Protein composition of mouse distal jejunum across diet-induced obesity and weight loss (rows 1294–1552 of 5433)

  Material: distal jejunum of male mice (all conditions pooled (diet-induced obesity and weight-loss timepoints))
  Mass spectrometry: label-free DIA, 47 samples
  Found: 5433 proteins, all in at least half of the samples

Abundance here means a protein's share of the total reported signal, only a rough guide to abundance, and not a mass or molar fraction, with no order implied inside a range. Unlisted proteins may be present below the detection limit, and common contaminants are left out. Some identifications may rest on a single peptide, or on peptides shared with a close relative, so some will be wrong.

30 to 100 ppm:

| gene | accession | name |
| --- | --- | --- |
| Abcd3 | P55096 | ATP-binding cassette sub-family D member 3 |
| Abi1 | Q8CBW3 | Abl interactor 1 |
| Abracl | Q4KML4 | Costars family protein ABRACL |
| Acly | Q91V92 | ATP-citrate synthase |
| Acnat1 | A2AKK5 | Acyl-coenzyme A amino acid N-acyltransferase 1 |
| Acot1 | O55137 | Acyl-coenzyme A thioesterase 1 |
| Acyp2 | P56375 | Acylphosphatase-2 |
| Agrn | A2ASQ1 | Agrin |
| Alox15 | P39654 | Polyunsaturated fatty acid lipoxygenase ALOX15 |
| Alpg | P24823 | Alkaline phosphatase, germ cell type |
| Amacr | O09174 | Alpha-methylacyl-CoA racemase |
| Ano6 | Q6P9J9 | Anoctamin-6 |
| Anp32a | O35381 | Acidic leucine-rich nuclear phosphoprotein 32 family member A |
| Anp32e | P97822 | Acidic leucine-rich nuclear phosphoprotein 32 family member E |
| Ap2m1 | P84091 | AP-2 complex subunit mu |
| Apoc1 | P34928 | Apolipoprotein C-I |
| Arfgap3 | Q9D8S3 | ADP-ribosylation factor GTPase-activating protein 3 |
| Arl8a | Q8VEH3 | ADP-ribosylation factor-like protein 8A |
| Atp2a3 | Q64518 | Sarcoplasmic/endoplasmic reticulum calcium ATPase 3 |
| Birc6 | O88738 | Dual E2 ubiquitin-conjugating enzyme/E3 ubiquitin-protein ligase BIRC6 |
| Bnip1 | Q6QD59 | Vesicle transport protein SEC20 |
| Bri3bp | Q8BXV2 | BRI3-binding protein |
| Bst2 | Q8R2Q8 | Bone marrow stromal antigen 2 |
| Cap2 | Q9CYT6 | Adenylyl cyclase-associated protein 2 |
| Cast | P51125 | Calpastatin |
| Cav2 | Q9WVC3 | Caveolin-2 |
| Cavin1 | O54724 | Caveolae-associated protein 1 |
| Ccar1 | Q8CH18 | Cell division cycle and apoptosis regulator protein 1 |
| Cct3 | P80318 | T-complex protein 1 subunit gamma |
| Cd200 | O54901 | OX-2 membrane glycoprotein |
| Cdcp1 | Q5U462 | CUB domain-containing protein 1 |
| Ceacam1 | P31809 | Cell adhesion molecule CEACAM1 |
| Ceacam20 | Q9D2Z1 | Cell adhesion molecule CEACAM20 |
| Cers6 | Q8C172 | Ceramide synthase 6 |
| Cfh | P06909 | Complement factor H |
| Chdh | Q8BJ64 | Choline dehydrogenase, mitochondrial |
| Chek2 | Q9Z265 | Serine/threonine-protein kinase Chk2 |
| Chkb | O55229 | Choline/ethanolamine kinase |
| Chmp1a | Q921W0 | Charged multivesicular body protein 1a |
| Clic1 | Q9Z1Q5 | Chloride intracellular channel protein 1 |
| Col14a1 | Q80X19 | Collagen alpha-1(XIV) chain |
| Cox7a2 | P48771 | Cytochrome c oxidase subunit 7A2, mitochondrial |
| Cpt1a | P97742 | Carnitine O-palmitoyltransferase 1, liver isoform |
| Creg1 | O88668 | Protein CREG1 |
| Crmp1 | P97427 | Dihydropyrimidinase-related protein 1 |
| Csde1 | Q91W50 | Cold shock domain-containing protein E1 |
| Csrp1 | P97315 | Cysteine and glycine-rich protein 1 |
| Ctnnb1 | Q02248 | Catenin beta-1 |
| Cyp2c70 | Q91W64 | Cytochrome P450 2C70 |
| Cyp3a11 | Q64459 | Cytochrome P450 3A11 |
| Cyp4b1 | Q64462 | Cytochrome P450 4B1 |
| Cyp4f14 | Q9EP75 | Leukotriene-B4 omega-hydroxylase 3 |
| Dars2 | Q8BIP0 | Aspartate--tRNA ligase, mitochondrial |
| Ddx6 | P54823 | Probable ATP-dependent RNA helicase DDX6 |
| Defa22/Defa21 | Q8C1N8 | Alpha-defensin 22 |
| Defa29 | P17533 | Alpha-defensin 29 |
| Dgat1 | Q9Z2A7 | Diacylglycerol O-acyltransferase 1 |
| Dhodh | O35435 | Dihydroorotate dehydrogenase (quinone), mitochondrial |
| Dkc1 | Q9ESX5 | H/ACA ribonucleoprotein complex subunit DKC1 |
| Dlg1 | Q811D0 | Disks large homolog 1 |
| Dnaja3 | Q99M87 | DnaJ homolog subfamily A member 3, mitochondrial |
| Dnajb11 | Q99KV1 | DnaJ homolog subfamily B member 11 |
| Dnajc11 | Q5U458 | DnaJ homolog subfamily C member 11 |
| Dsp | E9Q557 | Desmoplakin |
| Dtd1 | Q9DD18 | D-aminoacyl-tRNA deacylase 1 |
| Dync1h1 | Q9JHU4 | Cytoplasmic dynein 1 heavy chain 1 |
| Dynll1 | P63168 | Dynein light chain 1, cytoplasmic |
| Dysf | Q9ESD7 | Dysferlin |
| Echs1 | Q8BH95 | Enoyl-CoA hydratase, mitochondrial |
| Efemp1 | Q8BPB5 | EGF-containing fibulin-like extracellular matrix protein 1 |
| Ehd3 | Q9QXY6 | EH domain-containing protein 3 |
| Eif2b5 | Q8CHW4 | Translation initiation factor eIF2B subunit epsilon |
| Eif4g1 | Q6NZJ6 | Eukaryotic translation initiation factor 4 gamma 1 |
| Elavl1 | P70372 | ELAV-like protein 1 |
| Eml4 | Q3UMY5 | Echinoderm microtubule-associated protein-like 4 |
| Engase | Q8BX80 | Cytosolic endo-beta-N-acetylglucosaminidase |
| Enoph1 | Q8BGB7 | Enolase-phosphatase E1 |
| Eps8 | Q08509 | Epidermal growth factor receptor kinase substrate 8 |
| Erbin | Q80TH2 | Erbin |
| Ergic1 | Q9DC16 | Endoplasmic reticulum-Golgi intermediate compartment protein 1 |
| Erlin1 | Q91X78 | Erlin-1 |
| Esyt2 | Q3TZZ7 | Extended synaptotagmin-2 |
| Etfdh | Q921G7 | Electron transfer flavoprotein-ubiquinone oxidoreductase, mitochondrial |
| Faah | O08914 | Fatty-acid amide hydrolase 1 |
| Fabp3 | P11404 | Fatty acid-binding protein, heart |
| Fam3d | P97805 | Protein FAM3D |
| Fbl | P35550 | rRNA 2'-O-methyltransferase fibrillarin |
| Fndc3a | Q8BX90 | Fibronectin type-III domain-containing protein 3A |
| Fscn1 | Q61553 | Fascin |
| Fv1 | P70213 | Friend virus susceptibility protein 1 |
| Galnt7 | Q80VA0 | N-acetylgalactosaminyltransferase 7 |
| Gcn1 | E9PVA8 | Stalled ribosome sensor GCN1 |
| Gdpd2 | Q9ESM6 | Glycerophosphoinositol inositolphosphodiesterase GDPD2 |
| Gfpt1 | P47856 | Glutamine--fructose-6-phosphate aminotransferase [isomerizing] 1 |
| Ggt5 | Q9Z2A9 | Glutathione hydrolase 5 proenzyme |
| Glg1 | Q61543 | Golgi apparatus protein 1 |
| Gng2 | P63213 | Guanine nucleotide-binding protein G(I)/G(S)/G(O) subunit gamma-2 |
| Gramd2b | Q6PEM6 | GRAM domain-containing protein 2B |
| Gtf2a2 | Q80ZM7 | Transcription initiation factor IIA subunit 2 |
| Gzmb | P04187 | Granzyme B(G,H) |
| H1-3 | P43277 | Histone H1.3 |
| H2ac21 | Q64522 | Histone H2A type 2-B |
| Hacd3 | Q8K2C9 | Very-long-chain (3R)-3-hydroxyacyl-CoA dehydratase 3 |
| Hcfc1 | Q61191 | Host cell factor 1 |
| Hdgf | P51859 | Hepatoma-derived growth factor |
| Hdhd3 | Q9CYW4 | Haloacid dehalogenase-like hydrolase domain-containing protein 3 |
| Hectd3 | Q3U487 | E3 ubiquitin-protein ligase HECTD3 |
| Hibch | Q8QZS1 | 3-hydroxyisobutyryl-CoA hydrolase, mitochondrial |
| Hmgcl | P38060 | Hydroxymethylglutaryl-CoA lyase, mitochondrial |
| Hnrnpa0 | Q9CX86 | Heterogeneous nuclear ribonucleoprotein A0 |
| Hnrnpd | Q60668 | Heterogeneous nuclear ribonucleoprotein D0 |
| Hsd17b12 | O70503 | Very-long-chain 3-oxoacyl-CoA reductase |
| Hspa1b/Hspa1a | P17879 | Heat shock 70 kDa protein 1B |
| Hspd1 | P63038 | 60 kDa heat shock protein, mitochondrial |
| Htra2 | Q9JIY5 | Serine protease HTRA2, mitochondrial |
| Iars2 | Q8BIJ6 | Isoleucine--tRNA ligase, mitochondrial |
| Igkv2-112 | P01627 | Immunoglobulin kappa variable 2-112 |
| Iglc2 | P01844 | Ig lambda-2 chain C region |
| Ilvbl | Q8BU33 | 2-hydroxyacyl-CoA lyase 2 |
| Ist1 | Q9CX00 | IST1 homolog |
| Itgax | Q9QXH4 | Integrin alpha-X |
| Itgb5 | O70309 | Integrin beta-5 |
| Itih3 | Q61704 | Inter-alpha-trypsin inhibitor heavy chain H3 |
| Itih4 | A6X935 | Inter alpha-trypsin inhibitor, heavy chain 4 |
| Itpa | Q9D892 | Inosine triphosphate pyrophosphatase |
| Kdelr1 | Q99JH8 | ER lumen protein-retaining receptor 1 |
| Kdelr2 | Q9CQM2 | ER lumen protein-retaining receptor 2 |
| Kng1 | O08677 | Kininogen-1 |
| Lgals8 | Q9JL15 | Galectin-8 |
| Lman1 | Q9D0F3 | Protein ERGIC-53 |
| Man2c1 | Q91W89 | Alpha-mannosidase 2C1 |
| Mapk3 | Q63844 | Mitogen-activated protein kinase 3 |
| Mapre2 | Q8R001 | Microtubule-associated protein RP/EB family member 2 |
| Mcm6 | P97311 | DNA replication licensing factor MCM6 |
| Metap1 | Q8BP48 | Methionine aminopeptidase 1 |
| Metap2 | O08663 | Methionine aminopeptidase 2 |
| Mgst1 | Q91VS7 | Microsomal glutathione S-transferase 1 |
| Mogat2 | Q80W94 | 2-acylglycerol O-acyltransferase 2 |
| Mtatp6 | P00848 | ATP synthase F(0) complex subunit a |
| Mtch1 | Q791T5 | Mitochondrial carrier homolog 1 |
| Mup18/Mup6/Mup11/… | A2BIM8 | Major urinary protein 18 |
| Mydgf | Q9CPT4 | Myeloid-derived growth factor |
| Myo1c | Q9WTI7 | Unconventional myosin-Ic |
| Ndufa9 | Q9DC69 | NADH dehydrogenase [ubiquinone] 1 alpha subcomplex subunit 9, mitochondrial |
| Ndufb11 | O09111 | NADH dehydrogenase [ubiquinone] 1 beta subcomplex subunit 11, mitochondrial |
| Nhlrc3 | Q8CCH2 | NHL repeat-containing protein 3 |
| Nipsnap1 | O55125 | Protein NipSnap homolog 1 |
| Nnt | Q61941 | NAD(P) transhydrogenase, mitochondrial |
| Nono | Q99K48 | Non-POU domain-containing octamer-binding protein |
| Npc2 | Q9Z0J0 | NPC intracellular cholesterol transporter 2 |
| Nsdhl | Q9R1J0 | Sterol-4-alpha-carboxylate 3-dehydrogenase, decarboxylating |
| Ociad1 | Q9CRD0 | OCIA domain-containing protein 1 |
| Olfm4 | Q3UZZ4 | Olfactomedin-4 |
| P01629 | P01629 | Ig kappa chain V-II region 2S1.3 |
| P01634 | P01634 | Ig kappa chain V-V region MOPC 21 |
| P01648 | P01648 | Ig kappa chain V-V region HP 91A3 |
| Pacsin2 | Q9WVE8 | Protein kinase C and casein kinase substrate in neurons protein 2 |
| Pafah1b2 | Q61206 | Platelet-activating factor acetylhydrolase IB subunit alpha2 |
| Pcsk5 | Q04592 | Proprotein convertase subtilisin/kexin type 5 |
| Pcyt2 | Q922E4 | Ethanolamine-phosphate cytidylyltransferase |
| Pdha1 | P35486 | Pyruvate dehydrogenase E1 component subunit alpha, somatic form, mitochondrial |
| Pdhb | Q9D051 | Pyruvate dehydrogenase E1 component subunit beta, mitochondrial |
| Pdia2 | D3Z6P0 | Protein disulfide-isomerase A2 |
| Pdlim7 | Q3TJD7 | PDZ and LIM domain protein 7 |
| Pfn2 | Q9JJV2 | Profilin-2 |
| Pgam2 | O70250 | Phosphoglycerate mutase 2 |
| Pgm3 | Q9CYR6 | Phosphoacetylglucosamine mutase |
| Pgrmc2 | Q80UU9 | Membrane-associated progesterone receptor component 2 |
| Pithd1 | Q8BWR2 | PITH domain-containing protein 1 |
| Pla2g4a | P47713 | Cytosolic phospholipase A2 |
| Plbd2 | Q3TCN2 | Putative phospholipase B-like 2 |
| Pld3 | O35405 | 5'-3' exonuclease PLD3 |
| Plrg1 | Q922V4 | Pleiotropic regulator 1 |
| Poldip3 | Q8BG81 | Polymerase delta-interacting protein 3 |
| Ppie | Q9QZH3 | Peptidyl-prolyl cis-trans isomerase E |
| Ppt2 | O35448 | Lysosomal thioesterase PPT2 |
| Prdx5 | P99029 | Peroxiredoxin-5, mitochondrial |
| Prg3 | Q9JL95 | Proteoglycan 3 |
| Prpf19 | Q99KP6 | Pre-mRNA-processing factor 19 |
| Prpf40a | Q9R1C7 | Pre-mRNA-processing factor 40 homolog A |
| Prps1 | Q9D7G0 | Ribose-phosphate pyrophosphokinase 1 |
| Prpsap1 | Q9D0M1 | Phosphoribosyl pyrophosphate synthase-associated protein 1 |
| Prrc1 | Q3UPH1 | Protein PRRC1 |
| Prxl2b | Q9DB60 | Prostamide/prostaglandin F synthase |
| Psmd2 | Q8VDM4 | 26S proteasome non-ATPase regulatory subunit 2 |
| Psph | Q99LS3 | Phosphoserine phosphatase |
| Ptbp3 | Q8BHD7 | Polypyrimidine tract-binding protein 3 |
| Ptprf | A2A8L5 | Receptor-type tyrosine-protein phosphatase F |
| Ptprk | P35822 | Receptor-type tyrosine-protein phosphatase kappa |
| Puf60 | Q3UEB3 | Poly(U)-binding-splicing factor PUF60 |
| Pwp1 | Q99LL5 | Periodic tryptophan protein 1 homolog |
| Rab10 | P61027 | Ras-related protein Rab-10 |
| Rab11b | P46638 | Ras-related protein Rab-11B |
| Rab7a | P51150 | Ras-related protein Rab-7a |
| Rars1 | Q9D0I9 | Arginine--tRNA ligase, cytoplasmic |
| Rbks | Q8R1Q9 | Ribokinase |
| Rplp1 | P47955 | Large ribosomal subunit protein P1 |
| Rps27 | Q6ZWU9 | Small ribosomal subunit protein eS27 |
| Rps27l | Q6ZWY3 | Small ribosomal subunit protein eS27-like |
| Rtn3 | Q9ES97 | Reticulon-3 |
| Sacm1l | Q9EP69 | Phosphatidylinositol-3-phosphatase SAC1 |
| Saraf | Q8R3Q0 | Store-operated calcium entry-associated regulatory factor |
| Scfd2 | Q8BTY8 | Sec1 family domain-containing protein 2 |
| Scrn2 | Q8VCA8 | Secernin-2 |
| Sdcbp | O08992 | Syntenin-1 |
| Sec22b | O08547 | Vesicle-trafficking protein SEC22b |
| Sema4b | Q62179 | Semaphorin-4B |
| Sepsecs | Q6P6M7 | O-phosphoseryl-tRNA(Sec) selenium transferase |
| Serpinh1 | P19324 | Serpin H1 |
| Sfn | O70456 | 14-3-3 protein sigma |
| Sfxn1 | Q99JR1 | Sideroflexin-1 |
| Sh3bgrl2 | Q8BG73 | SH3 domain-binding glutamic acid-rich-like protein 2 |
| Siae | P70665 | Sialate O-acetylesterase |
| Sigmar1 | O55242 | Sigma non-opioid intracellular receptor 1 |
| Skic8 | Q9ERF3 | Superkiller complex protein 8 |
| Slc25a1 | Q8JZU2 | Tricarboxylate transport protein, mitochondrial |
| Slc25a10 | Q9QZD8 | Mitochondrial dicarboxylate carrier |
| Slc25a12 | Q8BH59 | Electrogenic aspartate/glutamate antiporter SLC25A12, mitochondrial |
| Slc2a2 | P14246 | Solute carrier family 2, facilitated glucose transporter member 2 |
| Slc44a1 | Q6X893 | Choline transporter-like protein 1 |
| Smap1 | Q91VZ6 | Stromal membrane-associated protein 1 |
| Snap23 | O09044 | Synaptosomal-associated protein 23 |
| Snrk | Q8VDU5 | SNF-related serine/threonine-protein kinase |
| Sptlc2 | P97363 | Serine palmitoyltransferase 2 |
| Sqor | Q9R112 | Sulfide:quinone oxidoreductase, mitochondrial |
| Srp9 | P49962 | Signal recognition particle 9 kDa protein |
| Ssr4 | Q62186 | Translocon-associated protein subunit delta |
| Ssrp1 | Q08943 | FACT complex subunit SSRP1 |
| Stat3 | P42227 | Signal transducer and activator of transcription 3 |
| Sypl1 | O09117 | Synaptophysin-like protein 1 |
| Tagln3 | Q9R1Q8 | Transgelin-3 |
| Tax1bp3 | Q9DBG9 | Tax1-binding protein 3 |
| Tecr | Q9CY27 | Very-long-chain enoyl-CoA reductase |
| Thap4 | Q6P3Z3 | Peroxynitrite isomerase THAP4 |
| Tial1 | P70318 | Nucleolysin TIAR |
| Tm6sf2 | Q8R1J1 | Transmembrane 6 superfamily member 2 |
| Tmed10 | Q9D1D4 | Transmembrane emp24 domain-containing protein 10 |
| Tmem106a | Q8VC04 | Transmembrane protein 106A |
| Tmem106b | Q80X71 | Transmembrane protein 106B |
| Tmx1 | Q8VBT0 | Thioredoxin-related transmembrane protein 1 |
| Tnik | P83510 | Traf2 and NCK-interacting protein kinase |
| Tollip | Q9QZ06 | Toll-interacting protein |
| Top2a | Q01320 | DNA topoisomerase 2-alpha |
| Tpp1 | O89023 | Tripeptidyl-peptidase 1 |
| Tsg101 | Q61187 | Tumor susceptibility gene 101 protein |
| Tspan3 | Q9QY33 | Tetraspanin-3 |
| Tspo | P50637 | Translocator protein |
| Tubal3 | Q3UX10 | Tubulin alpha chain-like 3 |
| Twf2 | Q9Z0P5 | Twinfilin-2 |
| Ube2e1/Ube2e3/Ube2e2 | P52482 | Ubiquitin-conjugating enzyme E2 E1 |
| Ube2v1 | Q9CZY3 | Ubiquitin-conjugating enzyme E2 variant 1 |
| Ubqln2 | Q9QZM0 | Ubiquilin-2 |
| Uqcrb | Q9D855 | Cytochrome b-c1 complex subunit 7 |
| Uqcrfs1 | Q9CR68 | Cytochrome b-c1 complex subunit Rieske, mitochondrial |
| Usp5 | P56399 | Ubiquitin carboxyl-terminal hydrolase 5 |
| Vars1 | Q9Z1Q9 | Valine--tRNA ligase |
| Vps35 | Q9EQH3 | Vacuolar protein sorting-associated protein 35 |
| Vsig10 | D3YX43 | V-set and immunoglobulin domain-containing protein 10 |
| Vtn | P29788 | Vitronectin |